== Proteins in pooled type II fibers from untrained men's skeletal muscle [1-318 of 2863] ==

Fibers dissected from skeletal muscle biopsies of healthy untrained men were typed by myosin heavy chain isoform, and the fast-twitch type II fibers were pooled. Type II fibers contract quickly and depend more on glycolysis than type I fibers. Sampling took place before an 8-week resistance training programme.

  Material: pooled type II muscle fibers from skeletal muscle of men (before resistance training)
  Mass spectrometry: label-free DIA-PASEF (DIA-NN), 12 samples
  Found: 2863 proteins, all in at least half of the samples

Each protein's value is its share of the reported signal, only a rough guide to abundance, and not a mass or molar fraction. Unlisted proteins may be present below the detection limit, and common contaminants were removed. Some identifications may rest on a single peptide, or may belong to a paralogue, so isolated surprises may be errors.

  Troponin T, fast skeletal muscle (TNNT3)	2.8%
  Myosin-2 (MYH2)	2.2%
  Myoglobin (MB)	2%
  Myosin light chain 1/3, skeletal muscle isoform (MYL1)	2%
  Hemoglobin subunit alpha (HBA1)	1.9%
  Tropomyosin alpha-1 chain (TPM1)	1.9%
  L-lactate dehydrogenase A chain (LDHA)	1.7%
  Actin, alpha skeletal muscle (ACTA1)	1.6%
  Creatine kinase M-type (CKM)	1.6%
  Glycogen phosphorylase, muscle form (PYGM)	1.6%
  Glyceraldehyde-3-phosphate dehydrogenase (GAPDH)	1.6%
  Myosin regulatory light chain 11 (MYL11)	1.6%
  Hemoglobin subunit beta (HBB)	1.2%
  Fructose-bisphosphate aldolase A (ALDOA)	1.2%
  Phosphoglycerate kinase 1 (PGK1)	1.1%
  Alpha-actinin-2 (ACTN2)	1.1%
  Carbonic anhydrase 3 (CA3)	1%
  Malate dehydrogenase, mitochondrial (MDH2)	1%
  Phosphoglucomutase-1 (PGM1)	0.97%
  Gamma-enolase (ENO2)	0.91%
  ATP synthase F(1) complex subunit beta, mitochondrial (ATP5F1B)	0.88%
  Troponin I, fast skeletal muscle (TNNI2)	0.88%
  Albumin (ALB)	0.87%
  Sarcoplasmic/endoplasmic reticulum calcium ATPase 1 (ATP2A1)	0.8%
  Beta-enolase (ENO3)	0.74%
  ADP/ATP translocase 1 (SLC25A4)	0.72%
  Pyruvate kinase PKM (PKM)	0.67%
  Phosphoglycerate mutase 2 (PGAM2)	0.64%
  Actin, aortic smooth muscle (ACTA2)	0.63%
  Creatine kinase S-type, mitochondrial (CKMT2)	0.62%
  Myosin-1 (MYH1)	0.59%
  Fatty acid-binding protein, heart (FABP3)	0.59%
  Desmin (DES)	0.58%
  Four and a half LIM domains protein 1 (FHL1)	0.57%
  Heat shock protein beta-1 (HSPB1)	0.57%
  Triosephosphate isomerase (TPI1)	0.54%
  Myosin-binding protein C, slow-type (MYBPC1)	0.54%
  Alpha-crystallin B chain (CRYAB)	0.52%
  Adenylate kinase isoenzyme 1 (AK1)	0.51%
  Troponin C, skeletal muscle (TNNC2)	0.51%
  Myosin-4 (MYH4)	0.49%
  Myomesin-2 (MYOM2)	0.48%
  Kelch-like protein 41 (KLHL41)	0.48%
  Malate dehydrogenase, cytoplasmic (MDH1)	0.46%
  Aspartate aminotransferase, cytoplasmic (GOT1)	0.44%
  Tropomyosin beta chain (TPM2)	0.43%
  Myosin-binding protein C, fast-type (MYBPC2)	0.43%
  Galectin-1 (LGALS1)	0.42%
  Myomesin-1 (MYOM1)	0.41%
  Alpha-actinin-3 (ACTN3)	0.39%
  Aldo-keto reductase family 1 member B1 (AKR1B1)	0.37%
  Cytochrome c oxidase subunit 5B, mitochondrial (COX5B)	0.36%
  Transcriptional repressor p66-beta (GATAD2B)	0.36%
  ATP-dependent 6-phosphofructokinase, muscle type (PFKM)	0.35%
  Calsequestrin-1 (CASQ1)	0.34%
  PDZ and LIM domain protein 3 (PDLIM3)	0.33%
  Cytochrome c oxidase subunit 6B1 (COX6B1)	0.33%
  Glucose-6-phosphate isomerase (GPI)	0.33%
  Heat shock cognate 71 kDa protein (HSPA8)	0.33%
  Isocitrate dehydrogenase [NADP], mitochondrial (IDH2)	0.32%
  PDZ and LIM domain protein 5 (PDLIM5)	0.32%
  Filamin-C (FLNC)	0.32%
  ATP synthase F(1) complex subunit alpha, mitochondrial (ATP5F1A)	0.31%
  Protein NipSnap homolog 2 (NIPSNAP2)	0.31%
  Carboxymethylenebutenolidase homolog (CMBL)	0.31%
  Kinase suppressor of Ras 2 (KSR2)	0.29%
  Elongation factor 1-alpha 2 (EEF1A2)	0.28%
  Tripartite motif-containing protein 72 (TRIM72)	0.27%
  Glycogen debranching enzyme (AGL)	0.27%
  Glycogen phosphorylase, brain form (PYGB)	0.27%
  Peroxiredoxin-6 (PRDX6)	0.25%
  Annexin A6 (ANXA6)	0.24%
  Heat shock 70 kDa protein 1A (HSPA1A)	0.24%
  THO complex subunit 2 (THOC2)	0.24%
  Cytochrome c oxidase subunit 4 isoform 1, mitochondrial (COX4I1)	0.23%
  Citrate synthase, mitochondrial (CS)	0.23%
  Glycerol-3-phosphate dehydrogenase [NAD(+)], cytoplasmic (GPD1)	0.23%
  Carbonic anhydrase 2 (CA2)	0.22%
  Medium-chain specific acyl-CoA dehydrogenase, mitochondrial (ACADM)	0.22%
  Nebulin (NEB)	0.22%
  2-oxoglutarate dehydrogenase complex component E1 (OGDH)	0.22%
  ATP synthase F(0) complex subunit f, mitochondrial (ATP5MF)	0.22%
  Myosin-7 (MYH7)	0.21%
  Aspartate aminotransferase, mitochondrial (GOT2)	0.21%
  Thioredoxin-dependent peroxide reductase, mitochondrial (PRDX3)	0.21%
  Sarcalumenin (SRL)	0.2%
  Aconitate hydratase, mitochondrial (ACO2)	0.2%
  Acyl-CoA-binding protein (DBI)	0.19%
  Alpha-enolase (ENO1)	0.18%
  Pyruvate dehydrogenase E1 component subunit beta, mitochondrial (PDHB)	0.18%
  Pyruvate dehydrogenase E1 component subunit alpha, somatic form, mitochondrial (PDHA1)	0.18%
  NADH dehydrogenase [ubiquinone] 1 alpha subcomplex subunit 8 (NDUFA8)	0.18%
  Protein-arginine deiminase type-2 (PADI2)	0.18%
  Non-selective voltage-gated ion channel VDAC1 (VDAC1)	0.18%
  LIM domain-binding protein 3 (LDB3)	0.18%
  14-3-3 protein epsilon (YWHAE)	0.18%
  ATP synthase peripheral stalk subunit b, mitochondrial (ATP5PB)	0.18%
  Immunoglobulin heavy constant gamma 1 (IGHG1)	0.18%
  Tubulin beta-4B chain (TUBB4B)	0.18%
  Peroxiredoxin-2 (PRDX2)	0.17%
  Ankyrin repeat domain-containing protein 2 (ANKRD2)	0.17%
  60 kDa heat shock protein, mitochondrial (HSPD1)	0.17%
  Titin (TTN)	0.16%
  Phosphatidylethanolamine-binding protein 1 (PEBP1)	0.16%
  Cofilin-2 (CFL2)	0.16%
  Immunoglobulin kappa constant (IGKC)	0.16%
  Myotilin (MYOT)	0.16%
  Cytochrome b-c1 complex subunit 1, mitochondrial (UQCRC1)	0.16%
  Cytochrome b-c1 complex subunit 2, mitochondrial (UQCRC2)	0.16%
  NADH-ubiquinone oxidoreductase 75 kDa subunit, mitochondrial (NDUFS1)	0.16%
  Fructose-1,6-bisphosphatase isozyme 2 (FBP2)	0.16%
  NADH dehydrogenase [ubiquinone] 1 alpha subcomplex subunit 13 (NDUFA13)	0.16%
  PDZ and LIM domain protein 7 (PDLIM7)	0.15%
  Lactoylglutathione lyase (GLO1)	0.15%
  Histone H4 (H4C1)	0.15%
  Cytochrome c oxidase subunit 2 (MT-CO2)	0.15%
  Acyl carrier protein, mitochondrial (NDUFAB1)	0.15%
  ATP synthase peripheral stalk subunit F6, mitochondrial (ATP5PF)	0.15%
  ATP synthase F(1) complex subunit gamma, mitochondrial (ATP5F1C)	0.15%
  NADH dehydrogenase [ubiquinone] iron-sulfur protein 8, mitochondrial (NDUFS8)	0.15%
  Exopolyphosphatase PRUNE1 (PRUNE1)	0.14%
  Solute carrier family 25 member 3 (SLC25A3)	0.14%
  Superoxide dismutase [Mn], mitochondrial (SOD2)	0.14%
  Carbonic anhydrase 1 (CA1)	0.14%
  Dihydrolipoyllysine-residue acetyltransferase component of pyruvate dehydrogenase complex, mitochondrial (DLAT)	0.14%
  Telethonin (TCAP)	0.14%
  Protein sel-1 homolog 3 (SEL1L3)	0.14%
  Cytochrome b-c1 complex subunit 7 (UQCRB)	0.14%
  Heat shock protein beta-6 (HSPB6)	0.13%
  Hemoglobin subunit delta (HBD)	0.13%
  Succinate--CoA ligase [ADP-forming] subunit beta, mitochondrial (SUCLA2)	0.13%
  AMP deaminase 1 (AMPD1)	0.13%
  Superoxide dismutase [Cu-Zn] (SOD1)	0.13%
  Actin, cytoplasmic 1 (ACTB)	0.13%
  Myozenin-1 (MYOZ1)	0.13%
  Peroxiredoxin-5, mitochondrial (PRDX5)	0.13%
  Trifunctional enzyme subunit beta, mitochondrial (HADHB)	0.13%
  Myosin-3 (MYH3)	0.13%
  Succinate dehydrogenase [ubiquinone] iron-sulfur subunit, mitochondrial (SDHB)	0.12%
  ATP synthase peripheral stalk subunit d, mitochondrial (ATP5PD)	0.12%
  CD9 antigen (CD9)	0.12%
  ADP-ribose glycohydrolase MACROD1 (MACROD1)	0.12%
  Cytochrome b-c1 complex subunit Rieske, mitochondrial (UQCRFS1)	0.12%
  Peptidyl-prolyl cis-trans isomerase A (PPIA)	0.12%
  Myosin-7B (MYH7B)	0.12%
  UDP-glucose 6-dehydrogenase (UGDH)	0.12%
  Very long-chain specific acyl-CoA dehydrogenase, mitochondrial (ACADVL)	0.12%
  Cytochrome c1, heme protein, mitochondrial (CYC1)	0.12%
  Cytochrome b-c1 complex subunit 9 (UQCR10)	0.11%
  Cytochrome b-c1 complex subunit 6, mitochondrial (UQCRH)	0.11%
  Peroxiredoxin-1 (PRDX1)	0.11%
  Aldehyde dehydrogenase family 3 member A2 (ALDH3A2)	0.11%
  Cytochrome c oxidase subunit 7A1, mitochondrial (COX7A1)	0.11%
  Glutathione S-transferase omega-1 (GSTO1)	0.11%
  Glutathione S-transferase Mu 2 (GSTM2)	0.11%
  Macrophage migration inhibitory factor (MIF)	0.11%
  Glutathione S-transferase P (GSTP1)	0.11%
  Cysteine and glycine-rich protein 3 (CSRP3)	0.11%
  D-dopachrome decarboxylase (DDT)	0.11%
  Tubulin alpha-4A chain (TUBA4A)	0.11%
  Myc box-dependent-interacting protein 1 (BIN1)	0.11%
  Trifunctional enzyme subunit alpha, mitochondrial (HADHA)	0.1%
  Cytochrome c oxidase subunit 5A, mitochondrial (COX5A)	0.1%
  Ubiquinone biosynthesis protein COQ9, mitochondrial (COQ9)	0.1%
  Protein S100-A1 (S100A1)	0.1%
  Ubiquitin-ribosomal protein eS31 fusion protein (RPS27A)	0.1%
  Acetyl-CoA acetyltransferase, mitochondrial (ACAT1)	0.1%
  Dynein axonemal heavy chain 7 (DNAH7)	0.099%
  Heat shock protein HSP 90-beta (HSP90AB1)	0.099%
  Complement component 1 Q subcomponent-binding protein, mitochondrial (C1QBP)	0.099%
  Dihydrolipoyllysine-residue succinyltransferase component of 2-oxoglutarate dehydrogenase complex, mitochondrial (DLST)	0.099%
  Tropomodulin-4 (TMOD4)	0.098%
  SH3 domain-binding glutamic acid-rich protein (SH3BGR)	0.098%
  Vimentin (VIM)	0.098%
  F-actin-capping protein subunit alpha-2 (CAPZA2)	0.097%
  Dihydrolipoyl dehydrogenase, mitochondrial (DLD)	0.097%
  Smoothelin (SMTN)	0.096%
  Protein disulfide-isomerase (P4HB)	0.096%
  Carnitine O-acetyltransferase (CRAT)	0.094%
  Synaptopodin-2 (SYNPO2)	0.094%
  Succinate--CoA ligase [ADP/GDP-forming] subunit alpha, mitochondrial (SUCLG1)	0.094%
  Non-selective voltage-gated ion channel VDAC2 (VDAC2)	0.093%
  Heat shock protein beta-7 (HSPB7)	0.093%
  Nitric oxide synthase-interacting protein (NOSIP)	0.092%
  Cytosolic 5'-nucleotidase 3A (NT5C3A)	0.092%
  UTP--glucose-1-phosphate uridylyltransferase (UGP2)	0.091%
  Non-selective voltage-gated ion channel VDAC3 (VDAC3)	0.091%
  Inactive ADP-ribosyltransferase ARH2 (ADPRHL1)	0.09%
  Kelch-like protein 40 (KLHL40)	0.089%
  Serotransferrin (TF)	0.089%
  Synergin gamma (SYNRG)	0.088%
  Moesin (MSN)	0.088%
  Immunoglobulin heavy constant gamma 2 (IGHG2)	0.086%
  Heat shock protein beta-2 (HSPB2)	0.086%
  Synemin (SYNM)	0.084%
  Protein NDRG2 (NDRG2)	0.084%
  Long-chain-fatty-acid--CoA ligase 1 (ACSL1)	0.083%
  NADH dehydrogenase [ubiquinone] iron-sulfur protein 3, mitochondrial (NDUFS3)	0.083%
  Calsequestrin-2 (CASQ2)	0.082%
  Tropomyosin alpha-3 chain (TPM3)	0.08%
  Electron transfer flavoprotein subunit alpha, mitochondrial (ETFA)	0.079%
  Peptidyl-prolyl cis-trans isomerase FKBP3 (FKBP3)	0.079%
  Myozenin-3 (MYOZ3)	0.079%
  Myosin regulatory light chain 2, ventricular/cardiac muscle isoform (MYL2)	0.079%
  NADH dehydrogenase [ubiquinone] 1 beta subcomplex subunit 10 (NDUFB10)	0.079%
  ATP synthase F(0) complex subunit 8 (MT-ATP8)	0.078%
  WD repeat-containing protein 1 (WDR1)	0.078%
  Puromycin-sensitive aminopeptidase (NPEPPS)	0.078%
  ATP-dependent 6-phosphofructokinase, liver type (PFKL)	0.077%
  Myosin light chain 3 (MYL3)	0.077%
  NADH dehydrogenase [ubiquinone] 1 beta subcomplex subunit 4 (NDUFB4)	0.077%
  2,4-dienoyl-CoA reductase [(3E)-enoyl-CoA-producing], mitochondrial (DECR1)	0.077%
  S-formylglutathione hydrolase (ESD)	0.076%
  NADH dehydrogenase [ubiquinone] 1 alpha subcomplex subunit 10, mitochondrial (NDUFA10)	0.075%
  Cytochrome c oxidase subunit NDUFA4 (NDUFA4)	0.075%
  Elongation factor 2 (EEF2)	0.074%
  NADH dehydrogenase [ubiquinone] flavoprotein 2, mitochondrial (NDUFV2)	0.073%
  NADH dehydrogenase [ubiquinone] 1 alpha subcomplex subunit 9, mitochondrial (NDUFA9)	0.073%
  Beta-actin-like protein 2 (ACTBL2)	0.072%
  Myosin-8 (MYH8)	0.072%
  Annexin A7 (ANXA7)	0.072%
  Choline transporter-like protein 2 (SLC44A2)	0.072%
  Ras-related protein Rab-12 (RAB12)	0.071%
  Aldehyde dehydrogenase 1A1 (ALDH1A1)	0.07%
  FERM domain-containing protein 8 (FRMD8)	0.07%
  Atypical kinase COQ8A, mitochondrial (COQ8A)	0.07%
  Small muscular protein (SMPX)	0.069%
  Putative protein-lysine deacylase ABHD14B (ABHD14B)	0.069%
  Parkinson disease protein 7 (PARK7)	0.069%
  Xin actin-binding repeat-containing protein 1 (XIRP1)	0.068%
  Hydroxyacyl-coenzyme A dehydrogenase, mitochondrial (HADH)	0.068%
  Cytochrome c oxidase subunit 6A2, mitochondrial (COX6A2)	0.068%
  Coiled-coil domain-containing protein 22 (CCDC22)	0.067%
  Elongation factor Tu, mitochondrial (TUFM)	0.066%
  Small COPII coat GTPase SAR1B (SAR1B)	0.066%
  ATP synthase F(0) complex subunit e, mitochondrial (ATP5ME)	0.066%
  Acyl-coenzyme A thioesterase 2, mitochondrial (ACOT2)	0.066%
  Glutathione S-transferase Mu 3 (GSTM3)	0.063%
  Adenosine 5'-monophosphoramidase HINT1 (HINT1)	0.063%
  Apolipoprotein A-I (APOA1)	0.063%
  Pterin-4-alpha-carbinolamine dehydratase 2 (PCBD2)	0.062%
  Sorting and assembly machinery component 50 homolog (SAMM50)	0.062%
  Phosphoglycerate kinase 2 (PGK2)	0.062%
  Alpha-1-acid glycoprotein 1 (ORM1)	0.062%
  Methylthioribulose-1-phosphate dehydratase (APIP)	0.061%
  Nucleoside diphosphate kinase B (NME2)	0.061%
  10 kDa heat shock protein, mitochondrial (HSPE1)	0.06%
  LIM and cysteine-rich domains protein 1 (LMCD1)	0.06%
  Thioredoxin (TXN)	0.06%
  Alpha-1-antitrypsin (SERPINA1)	0.06%
  Cystatin-B (CSTB)	0.06%
  GRIP and coiled-coil domain-containing protein 2 (GCC2)	0.06%, seen in 11 of 12
  Ribosomal protein S6 kinase alpha-6 (RPS6KA6)	0.059%, seen in 9 of 12
  MICOS complex subunit MIC60 (IMMT)	0.059%
  NADH dehydrogenase [ubiquinone] flavoprotein 1, mitochondrial (NDUFV1)	0.059%
  Glycogen [starch] synthase, muscle (GYS1)	0.058%
  ATP synthase F(0) complex subunit k, mitochondrial (ATP5MK)	0.058%
  CDGSH iron-sulfur domain-containing protein 1 (CISD1)	0.057%
  Sarcoplasmic reticulum histidine-rich calcium-binding protein (HRC)	0.057%
  Heme-binding protein 2 (HEBP2)	0.056%
  ATP synthase peripheral stalk subunit OSCP, mitochondrial (ATP5PO)	0.056%
  CD59 glycoprotein (CD59)	0.056%
  Delta-1-pyrroline-5-carboxylate dehydrogenase, mitochondrial (ALDH4A1)	0.055%
  Annexin A5 (ANXA5)	0.055%
  Mth938 domain-containing protein (AAMDC)	0.055%
  14-3-3 protein gamma (YWHAG)	0.054%
  Heat shock-related 70 kDa protein 2 (HSPA2)	0.054%
  Calmodulin-1 (CALM1)	0.054%
  Translationally-controlled tumor protein (TPT1)	0.054%
  Endoplasmic reticulum chaperone BiP (HSPA5)	0.054%
  F-actin-capping protein subunit beta (CAPZB)	0.054%
  Succinate dehydrogenase [ubiquinone] flavoprotein subunit, mitochondrial (SDHA)	0.053%
  Xin actin-binding repeat-containing protein 2 (XIRP2)	0.053%
  Procollagen-lysine,2-oxoglutarate 5-dioxygenase 1 (PLOD1)	0.052%
  Hydroxyacylglutathione hydrolase, mitochondrial (HAGH)	0.052%
  Flavin reductase (NADPH) (BLVRB)	0.051%
  Ferritin heavy chain (FTH1)	0.051%
  Rab GDP dissociation inhibitor beta (GDI2)	0.051%
  Cytochrome b-c1 complex subunit 8 (UQCRQ)	0.051%
  Hydroxysteroid dehydrogenase-like protein 2 (HSDL2)	0.05%
  Four and a half LIM domains protein 3 (FHL3)	0.05%
  Enoyl-CoA hydratase, mitochondrial (ECHS1)	0.05%
  Solute carrier family 35 member E2B (SLC35E2B)	0.049%
  Cathepsin D (CTSD)	0.049%
  Heterogeneous nuclear ribonucleoprotein D-like (HNRNPDL)	0.049%
  NADH dehydrogenase [ubiquinone] 1 beta subcomplex subunit 3 (NDUFB3)	0.049%
  14 kDa phosphohistidine phosphatase (PHPT1)	0.049%
  Switch-associated protein 70 (SWAP70)	0.049%
  NADH dehydrogenase [ubiquinone] 1 alpha subcomplex subunit 5 (NDUFA5)	0.048%
  Acylphosphatase-2 (ACYP2)	0.048%
  Profilin-1 (PFN1)	0.048%
  Dynein light chain 2, cytoplasmic (DYNLL2)	0.048%
  Stress-70 protein, mitochondrial (HSPA9)	0.047%
  Annexin A2 (ANXA2)	0.047%
  Smoothelin-like protein 1 (SMTNL1)	0.047%
  Mitochondrial 2-oxoglutarate/malate carrier protein (SLC25A11)	0.047%
  Putative glutamine amidotransferase-like class 1 domain-containing protein 3B, mitochondrial (GATD3B)	0.047%
  Cytochrome c oxidase subunit 6C (COX6C)	0.047%
  Collagen alpha-1(VI) chain (COL6A1)	0.047%
  Elongation factor 1-gamma (EEF1G)	0.047%
  Plectin (PLEC)	0.046%
  Calcium/calmodulin-dependent protein kinase type II subunit beta (CAMK2B)	0.046%
  Protein-L-isoaspartate(D-aspartate) O-methyltransferase (PCMT1)	0.046%
  Electrogenic aspartate/glutamate antiporter SLC25A12, mitochondrial (SLC25A12)	0.046%
  NADH dehydrogenase [ubiquinone] iron-sulfur protein 4, mitochondrial (NDUFS4)	0.046%
  Ribonuclease inhibitor (RNH1)	0.046%
  Low molecular weight phosphotyrosine protein phosphatase (ACP1)	0.045%
  cAMP-dependent protein kinase type I-alpha regulatory subunit (PRKAR1A)	0.045%
  Reticulon-4 (RTN4)	0.045%
  Basigin (BSG)	0.045%
  Rho GDP-dissociation inhibitor 1 (ARHGDIA)	0.044%
  Cytochrome c oxidase subunit 7C, mitochondrial (COX7C)	0.044%
  Phosphorylase b kinase gamma catalytic chain, skeletal muscle/heart isoform (PHKG1)	0.044%
  Histone-lysine N-methyltransferase SMYD1 (SMYD1)	0.044%
  Immunoglobulin lambda constant 2 (IGLC2)	0.043%
  Carbonic anhydrase-related protein (CA8)	0.043%
  NAD(P) transhydrogenase, mitochondrial (NNT)	0.043%
  Eukaryotic translation initiation factor 5A-1 (EIF5A)	0.043%

Fast contractile isoforms lead the list (TNNT3, MYH2, MYL1, MYL11, TNNI2, TNNC2, ATP2A1). Glycolytic enzymes such as LDHA, GAPDH, aldolase A, PGK1 and beta-enolase rank high, which fits a glycolytic fiber type. Hemoglobin and albumin reflect blood carried over from the biopsy.